# ACSL5 Long-chain-fatty-acid--CoA ligase 5 in Homo sapiens (entries 1 to 188 of 377)

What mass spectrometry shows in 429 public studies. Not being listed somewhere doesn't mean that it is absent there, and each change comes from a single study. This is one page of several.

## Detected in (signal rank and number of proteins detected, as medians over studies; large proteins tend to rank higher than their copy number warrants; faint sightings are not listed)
  jejunal enterocytes	#12 of 6200 (1 study)
  jejunal mucosa	#24 of 6400 (1 study)
  small intestine epithelium	#15 of 890 (1 study)
  ileum	#51 of 3500 (1 study)
  prostate tumor orthograft (Homo sapiens with Mus musculus)	#51 of 3100 (1 study)
  ileal surface epithelium	#36 of 1100 (1 study)
  intestinal organoid monolayers (Homo sapiens with microbial community)	#110 of 6300 (1 study)
  MKN45 cells	#89 of 2400 (1 study)
  C3A cells	#130 of 3400 (1 study)
  jejunal enteroids	#210 of 6700 (1 study)
  terminal ileum	#99 of 1500 (1 study)
  enteroids	#220 of 6300 (1 study)
  intestinal epithelial cell monolayers	#210 of 5500 (1 study)
  NUGC-4 cells	#150 of 2300 (1 study)
  adipocytes	#180 of 3000 (1 study)
  duodenum	#130 of 1300 (2 studies, 110 to 150)
  liver spheroids	#220 of 3700 (2 studies, 150 to 290)
  intestine	#220 of 2400 (2 studies, 140 to 300)
  OE33 cells	#320 of 4600 (2 studies, 300 to 330)
  RMG-1 cells	#260 of 2500 (1 study)
  AsPC-1 cells	#320 of 4000 (3 studies, 180 to 330)
  LS1034 cells	#470 of 7900 (1 study)
  hepatocytes	#340 of 3500 (7 studies, 280 to 710)
  colon goblet cells	#490 of 6800 (1 study)
  LS180 cells	#660 of 11000 (1 study)
  HPAF-II cells	#330 of 2700 (3 studies, 160 to 400)
  SU.86.86 cells	#620 of 7900 (1 study)
  patient-derived tumoroids	#580 of 6600 (1 study)
  VCaP cells	#600 of 6300 (2 studies, 470 to 720)
  brown adipocytes	#440 of 3100 (1 study)
  HepAD38 cells	#530 of 4400 (1 study)
  primary hepatocytes	#570 of 4900 (3 studies, 220 to 640)
  liver	#560 of 4700 (21 studies, middle half 400 to 690)
  hepatocyte spheroids	#480 of 3200 (3 studies, 400 to 530)
  HepaRG cells	#400 of 2200 (3 studies, 330 to 530)
  liver metastasis	#720 of 7000 (1 study)
  NCM460 cells	#320 of 1300 (1 study)
  colon mucosa	#550 of 3700 (4 studies, 440 to 720)
  colorectal cancer organoids	#630 of 4600 (4 studies, 280 to 900)
  metastatic pancreatic ductal adenocarcinoma tumor	#780 of 7000 (1 study)
  THP-1 macrophages (Homo sapiens with Vaccinia virus)	#810 of 7200 (1 study)
  liver microtissues	#360 of 1300 (1 study)
  colorectal adenoma	#720 of 5200 (2 studies, 690 to 740)
  HepG2 cells	#810 of 6200 (19 studies, middle half 620 to 1300)
  SUIT-2.028 cells	#440 of 1700 (1 study)
  MKN cells	#490 of 2200 (1 study)
  HCT116 cells	#840 of 5700 (28 studies, middle half 580 to 1400)
  Caco-2 cells	#790 of 4900 (6 studies, 430 to 1200)
  SW1463 cells	#1000 of 8600 (1 study)
  CFPAC-1 cells	#530 of 2200 (2 studies, 260 to 810)
  RT-112 cells	#580 of 2600 (1 study)
  low-grade serous ovarian cancer cells	#670 of 3400 (1 study)
  Caco-2 cells (Homo sapiens with Severe acute respiratory syndrome coronavirus 2)	#830 of 5100 (4 studies, 580 to 1300)
  transplanted colon organoids	#810 of 4700 (1 study)
  EGI-1 cells	#930 of 5800 (1 study)
  LM2 cells	#1000 of 7400 (1 study)
  parietal cortex	#740 of 3700 (1 study)
  occipital cortex	#770 of 3800 (1 study)
  pericytes	#1000 of 6500 (1 study)
  colon organoids	#740 of 3300 (3 studies, 520 to 950)
  colorectal tumor	#820 of 4000 (5 studies, 450 to 1000)
  ascending colon	#620 of 2300 (1 study)
  proximal colon	#530 of 1600 (1 study)
  metastatic tumor	#620 of 2100 (1 study)
  HCCLM3 cells	#1000 of 5800 (1 study)
  distal colon	#550 of 1600 (1 study)
  gastric cancer cell lines	#1200 of 7500 (1 study)
  colon	#970 of 4400 (7 studies, 730 to 3100)
  honeycomb cyst airway	#880 of 3500 (1 study)
  pancreatic ductal adenocarcinoma xenograft (Homo sapiens with Mus musculus)	#790 of 2800 (1 study)
  blood platelets	#860 of 3200 (3 studies, 830 to 1100)
  PSN1 cells	#1400 of 8900 (1 study)
  epithelium overlying fibroblastic foci	#810 of 2500 (1 study)
  pericytes (Homo sapiens with Human immunodeficiency virus 1 with Severe acute respiratory syndrome coronavirus 2)	#1300 of 6500 (1 study)
  lung	#1300 of 5800 (5 studies, 860 to 3000)
  H441 cells	#1500 of 7600 (3 studies, 1400 to 2600)
  pericytes (Homo sapiens with Severe acute respiratory syndrome coronavirus 2)	#1400 of 6500 (1 study)
  pancreatic cancer cell lines	#1000 of 3500 (1 study)
  DLD-1 cells	#1200 of 5200 (6 studies, 920 to 3400)
  GP2d cells	#1500 of 6200 (1 study)
  HT-29 cells	#1600 of 7100 (6 studies, 350 to 2600)
  platelets	#1200 of 3500 (5 studies, 880 to 1300)
  induced hepatocytes	#1500 of 5900 (1 study)
  Capan-2 cells	#1200 of 3700 (2 studies, 1100 to 1300)
  VL-17A cells	#1600 of 6100 (1 study)
  HFE145 cells	#1000 of 2400 (1 study)
  bile duct	#1500 of 4600 (1 study)
  ABC-1 cells	#1200 of 3300 (1 study)
  LS174T cells	#1700 of 6000 (1 study)
  pancreatic tumor	#2000 of 8200 (2 studies, 1700 to 2300)
  cancer cell lines	#1800 of 6600 (1 study)
  Calu-3 cells	#2000 of 7400 (2 studies, 870 to 3100)
  pancreatic stroma	#1700 of 5300 (1 study)
  lung tumor	#1600 of 4700 (5 studies, 1200 to 3400)
  cervical squamous cell carcinoma cells	#1900 of 6300 (1 study)
  3D intestinal model (Homo sapiens with Entamoeba histolytica)	#830 of 1200 (1 study)
  urinary bladder	#1300 of 3100 (2 studies, 740 to 1900)
  U1 cells (Homo sapiens with Human immunodeficiency virus 1)	#1900 of 6400 (1 study)
  TEX cells	#2000 of 6800 (1 study)
  head and neck squamous cell carcinoma tumor	#2300 of 9200 (1 study)
  HMy2.C1R cells	#2100 of 7700 (1 study)
  CD4+ T cells	#2100 of 7700 (2 studies, 1200 to 3000)
  OE19 cells	#1400 of 3200 (1 study)
  MDA-MB-231 cells	#1700 of 4600 (30 studies, middle half 1300 to 2100)
  monocyte-derived macrophages	#1800 of 5000 (8 studies, middle half 1500 to 1900)
  Calu-3 cells (Homo sapiens with Severe acute respiratory syndrome coronavirus 2)	#2100 of 7400 (4 studies, 1100 to 3000)
  esophagus	#1700 of 4600 (2 studies, 1100 to 2300)
  acute myeloid leukemia cells	#1700 of 4300 (1 study)
  NUGC cells	#1200 of 2200 (1 study)
  MDA-MB-231-LM2 cells	#1900 of 5600 (1 study)
  blood	#1500 of 3400 (1 study)
  pancreatic β-like cell spheroids	#1300 of 2400 (1 study)
  lymphoma cell lines	#2600 of 9100 (1 study)
  Huh7 cells (Homo sapiens with MERS coronavirus)	#2200 of 6900 (1 study)
  rectal cancer	#1700 of 4000 (1 study)
  HL-60 cells	#2100 of 5800 (2 studies, 2000 to 2200)
  CD8+ CAR-T cells	#2200 of 6400 (1 study)
  decidua	#1200 of 1900 (1 study)
  peripheral blood mononuclear cells	#2200 of 6300 (3 studies, 1200 to 2800)
  thyroid	#1400 of 2200 (1 study)
  SUIT-2 cells	#1400 of 2500 (1 study)
  tumor	#2300 of 6200 (1 study)
  AML blasts	#2200 of 5800 (2 studies, 1900 to 2500)
  T cells	#2000 of 4800 (4 studies, 2000 to 2100)
  SNU-C5 cells (Homo sapiens with Escherichia coli)	#2800 of 9100 (1 study)
  renal proximal tubular epithelial cells (Homo sapiens with BK polyomavirus)	#2600 of 7500 (1 study)
  renal proximal tubular epithelial cells	#2600 of 7500 (1 study)
  U-937 cells	#2400 of 6100 (4 studies, 950 to 3400)
  activated CD4+ T cells	#1800 of 3400 (1 study)
  iPSC-derived macrophages	#2500 of 6400 (2 studies, 1700 to 3200)
  iPSC-derived cardioids	#2100 of 4600 (1 study)
  SNU-C5 cells	#2800 of 8000 (1 study)
  peripheral blood AML blasts	#2300 of 5500 (1 study)
  pancreatic duct-like organoids	#2200 of 5200 (2 studies, 1600 to 2900)
  Huh7 cells (Homo sapiens with SARS coronavirus)	#2500 of 6500 (1 study)
  exocrine pancreas parenchyma	#2400 of 5900 (1 study)
  CD4+ CAR-T cells	#2200 of 5100 (1 study)
  JJN-3 cells	#2900 of 8400 (1 study)
  ovarian tumor	#2800 of 7700 (2 studies, 540 to 5000)
  peripheral blood leukemia cells	#2400 of 5600 (3 studies, 2400 to 2600)
  small airway	#1700 of 2600 (1 study)
  pleura	#2400 of 5500 (1 study)
  colon cancer cells	#2500 of 6100 (1 study)
  thrombus	#1600 of 2300 (1 study)
  UT-7 cells	#2500 of 5900 (1 study)
  CD4+CCR6+ T cells	#2300 of 5000 (1 study)
  BT-474 cells	#2800 of 7300 (2 studies, 2600 to 3100)
  THP-1 macrophages	#2500 of 5500 (7 studies, 780 to 3600)
  choroid plexus organoids	#2700 of 6300 (1 study)
  MFM223 and MDA-MB-231 cells	#2800 of 6900 (1 study)
  EBC-1 cells	#2400 of 5000 (2 studies, 1600 to 3200)
  temporal lobe	#2100 of 3800 (1 study)
  sperm	#2400 of 5000 (4 studies, 1000 to 3300)
  NALM-6 cells	#3100 of 8100 (1 study)
  prostate cancer organoids	#2900 of 7100 (1 study)
  cultured cancer cells	#3200 of 8300 (1 study)
  induced regulatory T cells	#2100 of 3500 (1 study)
  A431 cells	#3200 of 8000 (2 studies, 2200 to 4100)
  SCaBER cells	#2600 of 5400 (1 study)
  AML cells	#2700 of 5800 (4 studies, 2100 to 3500)
  KGN cells	#2300 of 4100 (1 study)
  NB4 cells	#2500 of 4900 (2 studies, 1300 to 3800)
  CD34+ bone marrow cells	#2300 of 4100 (1 study)
  Ramos cells	#3000 of 6700 (2 studies, 2600 to 3300)
  SUM159PT cells	#2700 of 5600 (3 studies, 2600 to 3200)
  dermal microvascular endothelial cells	#2900 of 6500 (1 study)
  blood neutrophils	#2400 of 4300 (5 studies, 920 to 3100)
  Huh1 cells	#2800 of 5900 (2 studies, 2300 to 3400)
  SW480 cells	#3100 of 7200 (4 studies, 1200 to 4700)
  KG-1a cells	#2900 of 6000 (1 study)
  thoracic aorta	#3100 of 6800 (1 study)
  CD34+ hematopoietic stem/progenitor cells	#3100 of 7000 (1 study)
  synovial membrane	#3100 of 7000 (1 study)
  Huh7 cells	#3200 of 7300 (6 studies, 1200 to 6300)
  pancreas	#3000 of 6300 (2 studies, 2100 to 3900)
  T47D cells	#3200 of 6900 (1 study)
  ARPE-19 cells	#3500 of 8300 (1 study)
  1321N1 cells	#4000 of 11000 (1 study)
  KM12SM cells	#3200 of 6700 (1 study)
  ME-1 cells	#3000 of 5800 (1 study)
  Mono-Mac-6 cells	#3100 of 6000 (1 study)
  OCI-Ly1 cells	#3600 of 7900 (1 study)
  SD-1 cells	#3100 of 5700 (1 study)
  PL-21 cells	#3100 of 5700 (1 study)
  KMS-34 cells	#2800 of 4700 (1 study)
  leukemic stem/progenitor cells	#3600 of 7800 (1 study)
  Kasumi-1 cells	#3100 of 5900 (1 study)
  ML-2 cells	#3100 of 5800 (1 study)